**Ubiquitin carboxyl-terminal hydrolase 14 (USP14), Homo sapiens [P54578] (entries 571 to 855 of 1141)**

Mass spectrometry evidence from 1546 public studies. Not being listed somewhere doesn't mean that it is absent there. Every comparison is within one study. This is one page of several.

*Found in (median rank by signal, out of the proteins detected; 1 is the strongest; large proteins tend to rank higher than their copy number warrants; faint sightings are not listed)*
* AMO-1 cells  #840 of 3900 (2 studies, 420 to 1300)
* frontal cortex  #790 of 3500 (6 studies, 320 to 1100)
* HGEK-16 gingival keratinocytes (Homo sapiens with Aggregatibacter aphrophilus)  #770 of 3300 (1 study)
* pancreatic tumor epithelium  #760 of 3200 (1 study)
* monocyte-derived macrophages  #880 of 4300 (9 studies, middle half 670 to 1300)
* tumor  #1100 of 6200 (1 study)
* urinary bladder  #750 of 3100 (2 studies, 370 to 1100)
* HPDE cells  #680 of 2500 (1 study)
* patient-derived tumoroids  #1100 of 6600 (1 study)
* NB1 cells  #1200 of 8300 (2 studies, 800 to 1700)
* subcutaneous adipose tissue  #750 of 3100 (4 studies, 640 to 1900)
* Huh7 cells (Homo sapiens with Poliovirus)  #570 of 1800 (1 study)
* NCI-H1650 cells  #780 of 3300 (1 study)
* brainstem organoids  #740 of 3000 (1 study)
* colon mucosa  #840 of 3700 (4 studies, 740 to 940)
* THP-1 cells (Homo sapiens with Mycobacterium marinum)  #760 of 3100 (1 study)
* prostate  #690 of 2500 (3 studies, 440 to 1600)
* bone marrow mesenchymal stromal cells  #960 of 4800 (2 studies, 700 to 1200)
* QH cells  #820 of 3500 (1 study)
* chronic lymphocytic leukemia cells  #860 of 3800 (3 studies, 760 to 890)
* 143B cells  #940 of 4500 (1 study)
* skeletal muscle fibers  #670 of 2300 (6 studies, 310 to 1300)
* carotid artery  #650 of 2200 (1 study)
* intestinal organoid monolayers (Homo sapiens with microbial community)  #1100 of 6300 (1 study)
* hepatic stellate cells  #1100 of 6400 (1 study)
* sonicate fluid  #610 of 1900 (2 studies, 480 to 730)
* iris  #740 of 2800 (1 study)
* DAOY cells  #1100 of 5900 (2 studies, 570 to 1600)
* breast cell lines  #690 of 2300 (1 study)
* IMR-90 cells  #1200 of 7500 (1 study)
* tear fluid  #740 of 2700 (6 studies, 450 to 1000)
* lung adenocarcinoma  #990 of 4800 (2 studies, 740 to 1200)
* AsPC-1 cells  #900 of 4000 (3 studies, 640 to 1700)
* glioma stem cells  #1200 of 7000 (3 studies, 510 to 1200)
* pancreatic cancer cells  #1100 of 6300 (3 studies, 160 to 1500)
* infrarenal aorta  #690 of 2300 (1 study)
* colon submucosa/wall  #780 of 3000 (1 study)
* NCI-H292 cells  #650 of 2000 (1 study)
* glioblastoma tumor  #800 of 3100 (1 study)
* drain fluid  #550 of 1500 (1 study)
* peripheral blood AML blasts  #1100 of 5500 (1 study)
* OCI-AML3 cells  #950 of 4300 (3 studies, 710 to 1600)
* colon organoids  #840 of 3300 (3 studies, 780 to 1200)
* T2 cells  #990 of 4700 (1 study)
* sensorimotor cortex  #820 of 3200 (1 study)
* ovarian carcinoma  #960 of 4400 (1 study)
* adipose-derived stem cells  #810 of 3100 (1 study)
* HGEK-16 gingival keratinocytes  #810 of 3100 (1 study)
* THP-1 cells (Homo sapiens with Semliki Forest virus)  #1000 of 4900 (1 study)
* DKFZ-BT66 cells  #1100 of 5700 (1 study)
* choroid plexus organoids  #1200 of 6300 (1 study)
* olfactory bulb  #810 of 3000 (2 studies, 710 to 910)
* blood neutrophils  #910 of 3800 (9 studies, middle half 810 to 990)
* medulloblastoma tumor  #1300 of 8300 (1 study)
* thyroid gland  #950 of 4100 (2 studies, 870 to 1000)
* thoracic aorta  #1200 of 6800 (1 study)
* glioblastoma stem cells  #860 of 3400 (1 study)
* SW1710 cells  #740 of 2500 (1 study)
* H292 cells  #610 of 1700 (1 study)
* HaCaT cells  #930 of 3900 (7 studies, 570 to 1300)
* cardiac microtissue  #850 of 3300 (1 study)
* hepatocyte-like cells  #850 of 3300 (1 study)
* pancreatic tumor stroma  #660 of 1900 (1 study)
* skin  #880 of 3400 (11 studies, middle half 700 to 910)
* intrahepatic cholangiocarcinoma cell lines  #780 of 2700 (1 study)
* synovial fibroblasts  #960 of 4100 (2 studies, 740 to 1200)
* MCF7-TR cells  #540 of 1300 (1 study)
* ERα-CALUX cells  #1000 of 4700 (1 study)
* retina  #970 of 4100 (2 studies, 850 to 1100)
* breast tumor  #970 of 4100 (7 studies, 360 to 2300)
* THP-1 macrophages  #1100 of 4800 (8 studies, middle half 870 to 1200)
* blood plasma  #500 of 1100 (2 studies, 420 to 580)
* head and neck squamous cell carcinoma tumor  #1500 of 9200 (1 study)
* mammary xenograft tumor (Homo sapiens with Mus musculus)  #1400 of 8100 (1 study)
* oral squamous cell carcinoma  #1000 of 4600 (1 study)
* Hep3B2.1-7 cells  #1200 of 6600 (1 study)
* endometrial stromal cells  #550 of 1300 (1 study)
* ChiPS4 cells  #960 of 3900 (1 study)
* colon cancer cells  #1200 of 6100 (1 study)
* SNU-423 cells  #1300 of 6600 (1 study)
* honeycomb cyst airway  #920 of 3500 (1 study)
* H460 cells  #1100 of 4800 (2 studies, 760 to 1400)
* RT-112 cells  #790 of 2600 (2 studies, 730 to 850)
* esophagus  #1100 of 4600 (4 studies, 760 to 1300)
* DKFZ-BT40 cells  #1200 of 5600 (1 study)
* bone marrow  #970 of 3800 (2 studies, 830 to 1100)
* cytotrophoblast progenitor cells  #850 of 2900 (1 study)
* SK-N-BE(2) cells  #1300 of 6600 (2 studies, 1100 to 1400)
* Huh7 cells (Homo sapiens with Dengue virus)  #670 of 1800 (1 study)
* LN-18 cells  #750 of 2300 (1 study)
* monocytes  #850 of 2900 (4 studies, 720 to 1100)
* glioblastoma cells  #950 of 3600 (7 studies, 380 to 1400)
* meningioma  #630 of 1600 (2 studies, 500 to 760)
* CHP-212 cells  #690 of 1900 (1 study)
* MO3.13 cells  #680 of 1800 (4 studies, 150 to 980)
* heart  #940 of 3500 (4 studies, 380 to 1700)
* OE33 cells  #1100 of 4600 (2 studies, 1000 to 1100)
* BE(2)-C cells  #1200 of 5400 (2 studies, 1100 to 1200)
* SaOS-2 cells  #1200 of 5400 (2 studies, 520 to 1800)
* cortical neurons  #740 of 2200 (1 study)
* Purkinje cells  #930 of 3400 (1 study)
* brown adipocytes  #880 of 3100 (1 study)
* jejunal mucosa  #1300 of 6400 (1 study)
* HFF-1 cells (Homo sapiens with Monkeypox virus)  #890 of 3000 (1 study)
* ocular surface  #650 of 1600 (1 study)
* TIG-3 cells  #1300 of 6700 (1 study)
* pancreatic stroma  #1200 of 5300 (1 study)
* bone marrow stromal stem cells  #990 of 3700 (1 study)
* MKN45 cells  #810 of 2400 (1 study)
* high-grade glioma  #960 of 3500 (2 studies, 850 to 1100)
* temporal lobe  #1000 of 3800 (1 study)
* circulating osteoprogenitor cells  #880 of 2900 (1 study)
* umbilical cord blood  #770 of 2200 (1 study)
* teratoma  #970 of 3400 (1 study)
* LS1034 cells  #1500 of 7900 (1 study)
* kidney organoids  #1000 of 3800 (2 studies, 850 to 1200)
* SK-N-BE(2) cells (Homo sapiens with Human alphaherpesvirus 3)  #1200 of 5600 (1 study)
* SK-N-BE(2)-C cells  #1100 of 4700 (1 study)
* CD8+ CAR-T cells  #1300 of 6400 (1 study)
* macrophages  #1000 of 3600 (2 studies, 860 to 1200)
* medulla oblongata  #900 of 2900 (1 study)
* neutrophils  #930 of 3100 (4 studies, 780 to 1100)
* Hs 766T cells  #830 of 2400 (2 studies, 610 to 1000)
* BxPC-3 cells  #980 of 3300 (3 studies, 920 to 1000)
* AML cells  #1300 of 5800 (4 studies, 840 to 1900)
* KM12 cells  #1300 of 5500 (2 studies, 630 to 1900)
* C-33 A cells  #630 of 1400 (1 study)
* surgical drain fluid  #710 of 1700 (1 study)
* blastocyst  #1300 of 5800 (1 study)
* neural stem cell spheroids  #880 of 2600 (1 study)
* sural nerve  #530 of 920 (1 study)
* intervertebral disc  #650 of 1400 (1 study)
* epidermis  #830 of 2300 (3 studies, 560 to 1500)
* parietal cortex  #1100 of 3700 (1 study)
* olfactory mucosa  #1000 of 3300 (1 study)
* heart left ventricle  #980 of 3100 (5 studies, 590 to 1400)
* stratum corneum  #1000 of 3500 (1 study)
* liver  #1200 of 4700 (20 studies, middle half 1100 to 1500)
* tumor-associated macrophages  #1200 of 4700 (2 studies)
* skin tumor  #1400 of 6500 (1 study)
* OE19 cells  #1000 of 3200 (1 study)
* tonsil  #1100 of 3600 (2 studies, 770 to 1400)
* BLM cells  #1600 of 7700 (1 study)
* pancreatic ductal adenocarcinoma cells  #680 of 1400 (1 study)
* primary hepatocytes  #1300 of 4900 (3 studies, 1100 to 1400)
* bone marrow leukemic blasts  #840 of 2200 (1 study)
* Expi293F cells  #1100 of 3400 (1 study)
* meninges  #960 of 2800 (2 studies, 900 to 1000)
* myospheres  #900 of 2500 (1 study)
* BJ fibroblasts  #910 of 2500 (1 study)
* gastric tumor tissue  #700 of 1500 (1 study)
* exocrine pancreas parenchyma  #910 of 2500 (1 study)
* HFE145 cells  #890 of 2400 (1 study)
* CuFi-5 cells  #1100 of 3700 (1 study)
* 3D intestinal model (Homo sapiens with Entamoeba histolytica)  #650 of 1200 (1 study)
* LNCaP-abl cells  #800 of 1900 (1 study)
* leukocytes  #550 of 880 (1 study)
* pancreatic ductal adenocarcinoma xenograft (Homo sapiens with Mus musculus)  #980 of 2800 (1 study)
* fibroblastic foci  #960 of 2700 (1 study)
* dermis  #930 of 2500 (2 studies, 890 to 960)
* pheochromocytoma cells  #1100 of 3600 (1 study)
* lens  #550 of 880 (2 studies, 440 to 650)
* hESC-derived organoids  #1600 of 7200 (1 study)
* aortic smooth muscle cells  #1300 of 5300 (1 study)
* neuroblastoma cells  #970 of 2700 (2 studies, 850 to 1100)
* ventricular zone  #950 of 2600 (1 study)
* BPH1 cells  #740 of 1600 (1 study)
* pancreatic islets  #1300 of 4700 (3 studies, 1200 to 1400)
* colon  #1200 of 4400 (7 studies, 510 to 2200)
* jejunal enterocytes  #1500 of 6200 (1 study)
* A549-ACE2 cells (Homo sapiens with Severe acute respiratory syndrome-related coronavirus)  #1400 of 5700 (1 study)
* cortical plate  #960 of 2600 (1 study)
* placental villi  #1100 of 3200 (1 study)
* gingiva  #720 of 1400 (1 study)
* diffuse intrinsic pontine glioma cells  #970 of 2600 (1 study)
* epidermal keratinocytes  #1000 of 2900 (3 studies, 640 to 1200)
* prostate tumor orthograft (Homo sapiens with Mus musculus)  #1000 of 3000 (1 study)
* iPSC-derived astrocytes (Homo sapiens with JC polyomavirus)  #1700 of 7600 (1 study)
* low-density neutrophils  #1100 of 3200 (1 study)
* ovary  #1200 of 3600 (2 studies, 1000 to 1300)
* nasal secretions  #720 of 1400 (1 study)
* kidney cortex  #1100 of 3100 (3 studies, 450 to 1400)
* 3D intestinal model  #640 of 1100 (1 study)
* femoral artery  #1200 of 3600 (1 study)
* testicular peritubular cells  #980 of 2600 (2 studies, 780 to 1200)
* HPAF-II cells  #1000 of 2700 (3 studies, 670 to 1400)
* differentiated SH-SY5Y cells  #720 of 1300 (1 study)
* AML blasts  #1500 of 5800 (2 studies, 1100 to 1900)
* monocytes (Homo sapiens with Zika virus)  #1100 of 2800 (1 study)
* LN-229 cells  #1100 of 2900 (1 study)
* right atrial appendage  #1200 of 3900 (1 study)
* fibroblasts (Homo sapiens with Human betaherpesvirus 5)  #1600 of 6900 (1 study)
* endometrium  #1300 of 4000 (1 study)
* air-liquid interface bronchial epithelial cultures (Homo sapiens with Rhinovirus C)  #880 of 1900 (1 study)
* epithelium overlying fibroblastic foci  #1000 of 2500 (1 study)
* muscle-tendon tissue  #1100 of 3000 (1 study)
* NUGC-4 cells  #970 of 2300 (1 study)
* kidney  #1100 of 3200 (7 studies, 910 to 1400)
* placental villi (Homo sapiens with Zika virus)  #1100 of 3200 (1 study)
* HPAC cells  #990 of 2400 (3 studies, 700 to 1400)
* H1944 cells  #1000 of 2700 (1 study)
* Caki-2 cells  #1200 of 3300 (1 study)
* placenta  #820 of 1600 (3 studies, 450 to 960)
* alveolar type 2 epithelial cells  #1000 of 2600 (1 study)
* proximal tubular epithelial cells  #1600 of 6400 (1 study)
* LGG275 astrocytoma cells  #1500 of 5300 (1 study)
* Huh7 xenograft tumor (Homo sapiens with Mus musculus)  #1400 of 4400 (1 study)
* glomerulus  #890 of 1800 (5 studies, 600 to 1200)
* anus  #1100 of 2600 (1 study)
* HSMM-C3 cells  #1400 of 4100 (1 study)
* type 2 skeletal muscle fibers  #920 of 1900 (1 study)
* visceral adipose tissue  #1000 of 2300 (3 studies, 650 to 1100)
* motor cortex  #1200 of 3000 (1 study)
* type 1 skeletal muscle fibers  #920 of 1900 (1 study)
* menstrual blood-derived mesenchymal stem cells  #750 of 1300 (1 study)
* NCI-H1975 cells  #1600 of 5500 (2 studies, 630 to 2500)
* upper respiratory tract swabs (Homo sapiens with Severe acute respiratory syndrome coronavirus 2)  #740 of 1200 (1 study)
* VL-17A cells  #1700 of 6100 (1 study)
* cerebellum  #1300 of 3700 (5 studies, 760 to 1400)
* nasal epithelium ALI culture (Homo sapiens with Severe acute respiratory syndrome coronavirus 2)  #1400 of 4300 (1 study)
* CFPAC-1 cells  #990 of 2100 (1 study)
* iPSC-derived skeletal muscle cells  #740 of 1200 (1 study)
* seminal vesicle  #930 of 1800 (1 study)
* nasal epithelium ALI culture  #1400 of 4300 (1 study)
* melanoma tumor  #1100 of 2700 (1 study)
* N/TERT-1 keratinocytes  #1800 of 6900 (1 study)
* colorectal adenoma  #1600 of 5200 (2 studies, 1400 to 1800)
* hepatocyte spheroids  #1300 of 3200 (3 studies, 1100 to 1600)
* skin mast cells  #1200 of 2900 (1 study)
* RCC4 cells  #1800 of 6300 (1 study)
* HEL cells  #1700 of 5500 (1 study)
* craniopharyngioma  #1400 of 3600 (1 study)
* SU-DIPGXIII cells  #1200 of 2600 (1 study)
* tear fluid and conjunctival cells  #760 of 1100 (1 study)
* adipose tissue mast cells  #1300 of 3000 (1 study)
* HepaRG cells  #1100 of 2200 (3 studies, 690 to 1200)
* thyroid  #1000 of 1900 (2 studies, 990 to 1000)
* ileum  #1400 of 3500 (1 study)
* myocardium  #1200 of 2800 (1 study)
* small airway  #1200 of 2600 (1 study)
* patient-derived glioblastoma cells  #1500 of 4100 (1 study)
* OV231 cells  #2000 of 7200 (1 study)
* bronchoalveolar lavage fluid  #1000 of 2000 (3 studies, 770 to 1200)
* HCT-15 cells  #1800 of 5900 (2 studies, 630 to 3000)
* HFF cells infected with parasites (Toxoplasma gondii with Homo sapiens)  #1500 of 4000 (1 study)
* lymph node  #1100 of 2000 (1 study)
* Capan-2 cells  #1200 of 2400 (3 studies, 690 to 1200)
* HMC3 cells  #2200 of 8100 (2 studies, 1100 to 3300)
* peripheral blood leukocytes  #1600 of 4100 (1 study)
* dermal interstitial fluid  #880 of 1300 (1 study)
* esophageal epithelium  #1200 of 2500 (1 study)
* decidua  #1100 of 1900 (1 study)
* frontal lobe  #1400 of 3000 (1 study)
* intervertebral disc (Homo sapiens with Mycobacterium tuberculosis)  #930 of 1400 (1 study)
* duodenum  #970 of 1500 (1 study)
* induced hepatocytes  #1900 of 5900 (1 study)
* outer annulus fibrosus  #980 of 1500 (1 study)
* intermediate monocytes  #1600 of 4100 (1 study)
* uterine fluid  #1300 of 2400 (1 study)
* hepatocytes  #1500 of 3500 (7 studies, 1300 to 2800)
* RH36 cells  #1700 of 4300 (1 study)
* SF188 cells  #1400 of 2800 (1 study)
* SK-MEL-147 cells  #2300 of 8000 (1 study)
* rectal cancer  #1600 of 4000 (1 study)
* ascending colon  #1200 of 2300 (1 study)
* iPSC-derived cardioids  #1800 of 4600 (1 study)
* occipital cortex  #1600 of 3800 (1 study)
* H1975 cells  #1400 of 3000 (1 study)
* appendix  #1200 of 2000 (1 study)
* RMG-1 cells  #1300 of 2500 (1 study)
* PEO1 cells  #2100 of 6300 (1 study)
* ReN-derived astrocytes  #1300 of 2300 (1 study)
* gastric tumor tissue immune cells  #1100 of 1600 (1 study)
* SCC61 cells  #1600 of 3300 (1 study)
* sputum  #1400 of 2200 (2 studies, 1200 to 1500)
* D283 Med cells  #2800 of 9600 (1 study)
* MDA-MB-435 cells  #1300 of 2000 (1 study)
* amnion  #1400 of 2100 (1 study)
* 451Lu cells  #1900 of 4000 (1 study)
* adrenal medulla  #1500 of 2400 (1 study)
* monocyte-derived dendritic cells  #1400 of 2100 (1 study)
* amniotic fluid cells  #1600 of 2700 (1 study)
* cultured adipocytes  #2400 of 6000 (1 study)
* bile duct  #2100 of 4600 (1 study)
* intestine  #1600 of 2600 (1 study)